MRPL45 Large ribosomal subunit protein mL45 in Homo sapiens (entries 1 to 250 of 752)

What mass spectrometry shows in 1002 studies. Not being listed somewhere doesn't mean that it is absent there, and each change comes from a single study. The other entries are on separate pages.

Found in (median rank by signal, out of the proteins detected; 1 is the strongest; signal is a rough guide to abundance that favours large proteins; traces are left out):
PEO1 cells | rank 380 of 6300 (1 study)
OV231 cells | rank 420 of 7200 (1 study)
SK-N-SH cells | rank 440 of 3300 (1 study)
SK-N-SH cells (Homo sapiens with Japanese encephalitis virus) | rank 480 of 3200 (1 study)
prostate tumor orthograft (Homo sapiens with Mus musculus) | rank 520 of 3000 (1 study)
SK-N-SH cells (Homo sapiens with West Nile virus) | rank 550 of 3200 (1 study)
Calu-3 cells | rank 850 of 7400 (2 studies, 610 to 1100)
N/TERT-1 keratinocytes | rank 840 of 6900 (1 study)
OV81.2 cells | rank 860 of 7200 (1 study)
KM12C cells | rank 850 of 6800 (1 study)
EA.hy926 cells | rank 930 of 7900 (2 studies, 740 to 1100)
prostate cancer cells | rank 910 of 7100 (3 studies, 380 to 1500)
VL-17A cells | rank 860 of 6100 (1 study)
JHOC-5 cells | rank 910 of 6900 (2 studies, 900 to 930)
293T cells (Homo sapiens with Severe acute respiratory syndrome coronavirus 2) | rank 1000 of 7600 (1 study)
SNU-C5 cells (Homo sapiens with Escherichia coli) | rank 1100 of 9100 (1 study)
D283 Med cells | rank 1100 of 9600 (1 study)
MFM223 and MDA-MB-231 cells | rank 1000 of 6900 (1 study)
KM12L4a cells | rank 900 of 5600 (1 study)
SW1463 cells | rank 1100 of 8600 (1 study)
OVCAR-3 cells | rank 1100 of 8700 (2 studies, 650 to 1600)
SNU-C5 cells | rank 1100 of 8000 (1 study)
proximal tubular epithelial cells | rank 1000 of 6400 (1 study)
OE33 cells | rank 890 of 4600 (2 studies, 540 to 1200)
QBI-293 cells | rank 1100 of 7000 (1 study)
OVSAHO cells | rank 940 of 5000 (1 study)
MD55A3 cells | rank 1200 of 7700 (1 study)
Flp-In T-REx 293 cells | rank 1300 of 8300 (1 study)
B-ALL cells | rank 600 of 1800 (1 study)
RD cells | rank 1200 of 7700 (2 studies, 950 to 1500)
KM12SM cells | rank 1200 of 6700 (1 study)
aortic endothelial cells | rank 1300 of 8600 (1 study)
NCI-H660 cells | rank 1400 of 9500 (1 study)
brain endothelial cells | rank 1400 of 8500 (1 study)
lung endothelial cells | rank 1400 of 8500 (1 study)
HD-MB03 cells | rank 970 of 4300 (2 studies, 840 to 1100)
bladder cancer cell lines | rank 1000 of 4900 (1 study)
MEL202 R625G-DEG cells | rank 1300 of 7900 (1 study)
HepAD38 cells | rank 990 of 4400 (1 study)
induced hepatocytes | rank 1200 of 5900 (1 study)
kidney endothelial cells | rank 1400 of 8500 (1 study)
ES-2 cells | rank 1100 of 4800 (1 study)
fibroblasts (Homo sapiens with Human betaherpesvirus 5) | rank 1300 of 6900 (1 study)
HT-29 cells | rank 1300 of 7100 (6 studies, 720 to 2000)
RH36 cells | rank 1000 of 4300 (1 study)
Calu-3 cells (Homo sapiens with Severe acute respiratory syndrome coronavirus 2) | rank 1300 of 7400 (4 studies, 920 to 2400)
occipital artery | rank 1000 of 4200 (1 study)
NCI-H23 cells | rank 1200 of 6100 (2 studies, 670 to 1800)
A2780 cells | rank 1300 of 6100 (4 studies, 980 to 1500)
BT-474 cells | rank 1200 of 5800 (4 studies, 1200 to 1300)
cultured cancer cells | rank 1500 of 8300 (1 study)
cervical squamous cell carcinoma cells | rank 1300 of 6300 (1 study)
HSC-6 cells | rank 940 of 3200 (1 study)
HepG2 cells | rank 1300 of 5800 (21 studies, middle half 1100 to 1600)
A673 cells | rank 1300 of 5900 (2 studies, 880 to 1700)
skin tumor | rank 1300 of 6500 (1 study)
liver endothelial cells | rank 1500 of 8400 (1 study)
LNCaP cells | rank 1200 of 5000 (8 studies, middle half 1000 to 1400)
cardiac endothelial cells | rank 1600 of 8400 (1 study)
cancer cell lines | rank 1400 of 6900 (2 studies, 1300 to 1500)
EBC-1 cells | rank 1400 of 7100 (1 study)
iPSC-derived cardiomyocytes | rank 1300 of 6000 (7 studies, 1200 to 2800)
BT12 cells | rank 840 of 2400 (1 study)
IGROV1 cells | rank 1200 of 5200 (1 study)
HSMM-C3 cells | rank 1100 of 4100 (1 study)
NCI-H2030 cells | rank 1300 of 5600 (2 studies, 1300 to 1400)
1BR3-hTERT cells | rank 1500 of 7400 (1 study)
HEK293A cells | rank 1200 of 4400 (1 study)
A549 cells (Homo sapiens with Influenza A virus) | rank 1600 of 8600 (3 studies, 1400 to 2100)
GSC456 glioblastoma stem cells | rank 1500 of 7000 (1 study)
pericytes | rank 1400 of 6500 (1 study)
A549 cells (Homo sapiens with Simian adenovirus Y25 with Severe acute respiratory syndrome coronavirus 2) | rank 1400 of 6400 (1 study)
KURAMOCHI cells | rank 1300 of 5100 (1 study)
blood outgrowth endothelial cells | rank 1600 of 8300 (1 study)
neural progenitor cells | rank 1500 of 6500 (4 studies, 540 to 3600)
SK-N-BE(2) cells | rank 1500 of 6600 (2 studies, 1400 to 1500)
NIH:OVCAR-3 cells | rank 1300 of 4900 (1 study)
HEK293T cells (Homo sapiens with Human immunodeficiency virus 1) | rank 540 of 880 (1 study)
AGS cells | rank 1300 of 5300 (3 studies, 1100 to 1500)
SW620 cells | rank 1500 of 6500 (5 studies, 880 to 2000)
SK-MEL-239 cells | rank 1300 of 4700 (1 study)
endothelial colony forming cells | rank 1700 of 8300 (1 study)
SK-MEL-2 cells | rank 1500 of 6600 (1 study)
gastric cancer cell lines | rank 1700 of 7500 (1 study)
Huh7 cells (Homo sapiens with Severe acute respiratory syndrome coronavirus 2) | rank 1500 of 5900 (2 studies, 1000 to 1900)
glioblastoma stem cells | rank 960 of 2500 (1 study)
LS180 cells | rank 2000 of 11000 (1 study)
lymphoma cell lines | rank 1900 of 9100 (1 study)
tumor pericytes | rank 1500 of 5600 (1 study)
CD4+ T cells | rank 1700 of 7700 (2 studies, 860 to 2600)
iPSC-derived astrocytes | rank 1600 of 6800 (4 studies, 1200 to 2500)
293T cells | rank 1400 of 5400 (2 studies, 960 to 1900)
OMM2.3 cells | rank 1100 of 3300 (1 study)
H460 cells | rank 1400 of 4800 (2 studies, 1100 to 1600)
CaOV3 cells | rank 1400 of 5000 (1 study)
cultured adipocytes | rank 1500 of 6000 (1 study)
DU145 cells | rank 1600 of 6200 (2 studies, 1000 to 2100)
pericytes (Homo sapiens with Human immunodeficiency virus 1 with Severe acute respiratory syndrome coronavirus 2) | rank 1600 of 6500 (1 study)
LX-2 cells | rank 1700 of 7300 (2 studies, 780 to 2600)
MRC-5 cells (Homo sapiens with Simian adenovirus Y25 with Severe acute respiratory syndrome coronavirus 2) | rank 1500 of 5900 (1 study)
ovarian clear cell carcinoma cells | rank 1600 of 6100 (1 study)
pericytes (Homo sapiens with Severe acute respiratory syndrome coronavirus 2) | rank 1600 of 6500 (1 study)
SH-SY5Y cells | rank 1700 of 7500 (13 studies, middle half 1500 to 2200)
low-grade serous ovarian cancer cells | rank 1200 of 3400 (1 study)
choroid plexus organoids | rank 1600 of 6300 (1 study)
MCF10A cells | rank 1600 of 6000 (8 studies, middle half 1300 to 1700)
temporal artery | rank 1300 of 4200 (1 study)
liver metastasis | rank 1700 of 7000 (1 study)
tumor | rank 1600 of 6200 (1 study)
chorionic villi | rank 810 of 1500 (1 study)
MM.1S cells | rank 1600 of 5600 (8 studies, middle half 1300 to 1900)
Caco-2 cells (Homo sapiens with Severe acute respiratory syndrome coronavirus 2) | rank 1500 of 5100 (4 studies, 1200 to 2700)
pancreatic cancer cells | rank 1700 of 6300 (3 studies, 550 to 2800)
SK-N-BE(2)-C cells | rank 1400 of 4700 (1 study)
OCI-Ly1 cells | rank 1900 of 7900 (1 study)
MRC-5 cells | rank 1600 of 5900 (1 study)
neural stem cells | rank 1900 of 8400 (2 studies, 1200 to 2700)
iPSC-derived endothelial cells | rank 1700 of 6700 (1 study)
RPMI-8226 cells | rank 1700 of 6200 (2 studies, 1400 to 2000)
SW480 cells | rank 1800 of 6900 (7 studies, 860 to 3100)
pancreatic cancer cell lines | rank 1300 of 3500 (1 study)
embryonic stem cells | rank 1800 of 7100 (6 studies, 910 to 2600)
Huh7 cells (Homo sapiens with SARS coronavirus) | rank 1700 of 6500 (1 study)
BE(2)-C cells | rank 1600 of 5400 (2 studies, 1300 to 1900)
LP-1 cells | rank 1900 of 8100 (1 study)
22Rv1 cells | rank 1500 of 5100 (9 studies, middle half 1000 to 1900)
prostate cancer organoids | rank 1800 of 7100 (1 study)
LS174T cells | rank 1500 of 4700 (2 studies)
HCT116 cells | rank 1600 of 5300 (33 studies, middle half 1300 to 1900)
MCF-7 cells | rank 1800 of 6400 (21 studies, middle half 1500 to 2500)
C3A cells | rank 1300 of 3400 (1 study)
OVCAR-8 cells | rank 1700 of 6000 (3 studies, 1500 to 3300)
HEK293 cells | rank 1700 of 6000 (44 studies, middle half 1300 to 2100)
myospheres | rank 1100 of 2500 (1 study)
skull bone marrow | rank 1500 of 4300 (1 study)
kidney tubules | rank 1600 of 5000 (1 study)
MIA PaCa-2 cells | rank 1700 of 6100 (9 studies, middle half 1200 to 2000)
limbal epithelial stem cells | rank 1400 of 4100 (1 study)
NCI-H929 cells | rank 2100 of 8500 (1 study)
KYSE-270 cells | rank 2100 of 8300 (1 study)
AML blasts | rank 1700 of 5800 (2 studies, 790 to 2700)
Merkel cell carcinoma xenograft tumor (Homo sapiens with Mus musculus) | rank 2300 of 11000 (1 study)
SK-N-BE(2) cells (Homo sapiens with Human alphaherpesvirus 3) | rank 1700 of 5600 (1 study)
jejunal enteroids | rank 1900 of 6700 (1 study)
colorectal cancer organoids | rank 1800 of 6300 (2 studies, 1700 to 1900)
SK-N-SH cells (Homo sapiens with Severe acute respiratory syndrome coronavirus 2) | rank 1600 of 4600 (1 study)
astrocytes (Homo sapiens with Human immunodeficiency virus 1 with Severe acute respiratory syndrome coronavirus 2) | rank 1700 of 5600 (1 study)
Huh7 cells | rank 1900 of 7300 (10 studies, middle half 1400 to 2100)
jejunal enterocytes | rank 1800 of 6200 (1 study)
H1299 cells | rank 1900 of 7300 (3 studies, 1800 to 2300)
RCC4 cells | rank 1800 of 6300 (1 study)
KMS-34 cells | rank 1600 of 4700 (1 study)
A549 cells | rank 1800 of 6500 (23 studies, middle half 1500 to 2100)
iPS cells | rank 1900 of 6700 (2 studies, 1800 to 2000)
lung adenocarcinoma cells | rank 1900 of 7100 (2 studies, 600 to 3300)
RD cells (Homo sapiens with Enterovirus A71) | rank 1200 of 2600 (1 study)
HEK293T cells | rank 1700 of 5500 (40 studies, middle half 1100 to 2300)
NCI-H292 cells | rank 1800 of 6000 (1 study)
CD8+ CAR-T cells | rank 1800 of 6400 (1 study)
stem cell-derived cerebral organoids | rank 1700 of 5600 (1 study)
BEAS-2B cells | rank 1700 of 5100 (2 studies, 1600 to 1700)
K562 cells | rank 1800 of 6200 (19 studies, middle half 1500 to 2400)
rectal cancer | rank 1500 of 4000 (1 study)
induced pluripotent stem cells | rank 2000 of 7500 (16 studies, middle half 1500 to 2300)
trophectoderm-like cells | rank 2200 of 8600 (1 study)
SUM159PT cells | rank 1700 of 5600 (5 studies, 1100 to 2600)
HAP1 cells | rank 2000 of 7100 (10 studies, middle half 1700 to 3500)
HaCaT cells | rank 1500 of 3900 (7 studies, 1100 to 2700)
A549-hACE2 cells (Homo sapiens with Severe acute respiratory syndrome coronavirus 2) | rank 1900 of 6700 (1 study)
valve interstitial cells | rank 2000 of 7600 (1 study)
HL-60 cells | rank 1800 of 5500 (4 studies, 1300 to 2100)
A375R cells | rank 1800 of 5600 (1 study)
A549-hACE2 cells | rank 2000 of 6700 (1 study)
pluripotent stem cells | rank 1800 of 5600 (1 study)
THP-1 cells | rank 1800 of 5500 (14 studies, middle half 1500 to 2300)
NUGC-4 cells | rank 1200 of 2300 (1 study)
HUVEC | rank 2000 of 6500 (5 studies, 1600 to 2300)
SW1990 cells | rank 2000 of 7000 (1 study)
451Lu cells | rank 1500 of 4000 (1 study)
SK-MEL-28 cells | rank 2000 of 7000 (2 studies, 1400 to 2700)
naive pluripotent stem cells | rank 1600 of 4300 (1 study)
fibroblasts | rank 2000 of 6800 (5 studies, 1100 to 3300)
BLM cells | rank 2200 of 7700 (1 study)
skeletal muscle fibers | rank 1300 of 2700 (2 studies, 1200 to 1400)
low-grade serous ovarian carcinoma cell lines | rank 1800 of 5500 (1 study)
K029A cells | rank 2000 of 6600 (1 study)
MV4-11 cells | rank 2000 of 6300 (6 studies, 1100 to 2300)
dermal microvascular endothelial cells | rank 2000 of 6700 (2 studies, 1100 to 2900)
A431 cells | rank 2200 of 7900 (3 studies, 1200 to 2300)
SK-OV-3 cells | rank 1600 of 4400 (4 studies, 1400 to 3000)
PSN1 cells | rank 2300 of 8900 (1 study)
mobilized peripheral blood CD34+ cells | rank 2300 of 8300 (1 study)
A375 cells | rank 1900 of 6000 (13 studies, middle half 1700 to 2300)
U251 cells | rank 1800 of 5400 (3 studies, 1700 to 2300)
HMEC-1 cells | rank 1400 of 3300 (1 study)
HEL cells | rank 1800 of 5500 (1 study)
SU.86.86 cells | rank 2200 of 7900 (1 study)
giant cell tumor of bone cells | rank 2100 of 7000 (1 study)
A-498 cells | rank 2200 of 7400 (1 study)
Ewing sarcoma xenograft tumors (Homo sapiens with Mus musculus) | rank 1900 of 5600 (1 study)
MelJuSo cells | rank 1800 of 5000 (2 studies, 1700 to 1800)
astrocytes (Homo sapiens with Severe acute respiratory syndrome coronavirus 2) | rank 1900 of 5600 (1 study)
bile duct | rank 1700 of 4600 (1 study)
T-REx-293 cells | rank 2100 of 7100 (2 studies, 1800 to 2400)
SCC-25 cells | rank 1400 of 3300 (1 study)
TEX cells | rank 2100 of 6800 (1 study)
T24 cells | rank 1900 of 5700 (3 studies, 1600 to 2000)
MKN45 cells | rank 1200 of 2400 (1 study)
coronary artery endothelial cells | rank 1700 of 4700 (3 studies, 1400 to 2100)
MAST109 cells | rank 2400 of 8700 (1 study)
Mast97 cells | rank 2400 of 8700 (1 study)
leukemic stem/progenitor cells | rank 2200 of 7800 (1 study)
CHLA-266 cells | rank 1300 of 2700 (1 study)
THP-1 cells (Homo sapiens with Semliki Forest virus) | rank 1800 of 4900 (1 study)
JJN-3 cells | rank 2400 of 8400 (1 study)
Hep3B2.1-7 cells | rank 2100 of 6600 (1 study)
osteosarcoma cells | rank 2200 of 7100 (1 study)
MO3.13 cells | rank 1400 of 3200 (1 study)
H441 cells | rank 2200 of 7600 (3 studies, 1500 to 2600)
medulloblastoma tumor | rank 2300 of 8300 (1 study)
BT-549 cells | rank 2200 of 7000 (3 studies, 1800 to 3200)
N/TERT keratinocytes | rank 1800 of 4700 (1 study)
H1975 cells | rank 1400 of 3000 (1 study)
Huh1 cells | rank 2000 of 5900 (2 studies, 1400 to 2600)
LN-229 cells | rank 1400 of 2900 (1 study)
Ewing sarcoma cells | rank 2200 of 7300 (1 study)
acute myeloid leukemia cells | rank 1700 of 4300 (1 study)
RKO cells | rank 2000 of 5900 (7 studies, 1500 to 2900)
HBLAK cells | rank 1300 of 2400 (1 study)
embryoid bodies | rank 2200 of 7200 (1 study)
OECM-1 cells | rank 2100 of 6700 (1 study)
U2OS cells | rank 1900 of 5200 (18 studies, middle half 1600 to 2200)
HT-1080 cells | rank 1900 of 5000 (5 studies, 1700 to 2700)
Panc-1 cells | rank 2100 of 6600 (5 studies, 1900 to 3100)
SKOV3-IP1 cells | rank 2100 of 6300 (1 study)
cardiac organoids | rank 1900 of 5200 (2 studies, 1600 to 2200)
SIG-M5 cells | rank 2000 of 5800 (1 study)
MUTZ-3 cells | rank 1700 of 4200 (1 study)
ChiPS4 cells | rank 1700 of 3900 (1 study)
intestine | rank 1400 of 2600 (1 study)
LS1034 cells | rank 2400 of 7900 (1 study)
LM3 cells | rank 2000 of 5300 (1 study)
KCNR cells | rank 2500 of 8700 (1 study)
T47D cells | rank 1800 of 4300 (8 studies, middle half 1700 to 1800)
colorectal tumor | rank 2100 of 6100 (3 studies, 1700 to 2200)
RC-K8 cells | rank 2400 of 7800 (1 study)
SK-MEL-147 cells | rank 2400 of 8000 (1 study)
CuFi-5 cells | rank 1600 of 3700 (1 study)
HEK293 Flp-In cells | rank 2500 of 8400 (1 study)
colon cancer cells | rank 2100 of 6100 (1 study)